# Human HEK293 Flp-In cells transiently expressing human SLC22A10 versus parental cells

SLC22A10 is an orphan member of the SLC22 organic ion transporter family. The human gene carries proline at position 220, where great apes have leucine, and this study found it to be a pseudogene in humans whose protein is unstable. HEK293 Flp-In cells were transiently transfected with the human SLC22A10 cDNA for 72 hours and compared with untransfected parental cells.

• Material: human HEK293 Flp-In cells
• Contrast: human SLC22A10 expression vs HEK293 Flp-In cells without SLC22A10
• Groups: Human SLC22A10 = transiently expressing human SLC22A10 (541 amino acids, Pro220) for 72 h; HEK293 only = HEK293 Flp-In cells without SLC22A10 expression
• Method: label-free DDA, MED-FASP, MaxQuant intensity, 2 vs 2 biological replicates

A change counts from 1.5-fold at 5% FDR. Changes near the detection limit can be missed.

Of 4442 proteins compared, 1 was higher and none lower in “Human SLC22A10” than in “HEK293 only”.

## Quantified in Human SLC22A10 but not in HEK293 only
SLC22A10 [Q63ZE4]: 2/2 replicates.

SLC22A10 itself is detected in the transfected cells and not in the parental cells. Its signal is low, in line with the proposal that the Pro220 protein is poorly stable.